# Morn4 (MORN repeat-containing protein 4), Mus musculus

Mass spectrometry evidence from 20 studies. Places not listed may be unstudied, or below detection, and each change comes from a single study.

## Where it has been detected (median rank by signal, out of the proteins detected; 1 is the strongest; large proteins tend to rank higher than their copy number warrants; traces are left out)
primary neurons — no. 4300 of 9200 (1 study)
prefrontal cortex — no. 3600 of 6200 (1 study)
cerebral cortex — no. 3900 of 7100 (4 studies, 2000 to 4400)
hippocampus — no. 4100 of 7300 (5 studies, 2800 to 4800)
hypothalamus — no. 4000 of 6700 (2 studies, 3900 to 4100)
cerebellum — no. 4100 of 6000 (1 study)
brain — no. 4800 of 7600 (6 studies, 2800 to 6000)
striatum — no. 6100 of 8800 (1 study)

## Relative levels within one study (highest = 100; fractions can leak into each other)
cerebral cortex 100, hippocampus 64, cerebellum 37

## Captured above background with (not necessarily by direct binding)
Myc-BirA*-TRIM67 deltaRING pull-down vs Myc-BirA* alone, in streptavidin pull-downs of biotinylated proteins from cultured mouse embryonic cortical neurons: 2.2× (n=2)
SNCA BioID pull-down vs luciferase BioID control, in BioID streptavidin pull-downs from cultured mouse cortical neurons: 2.5× (n=3)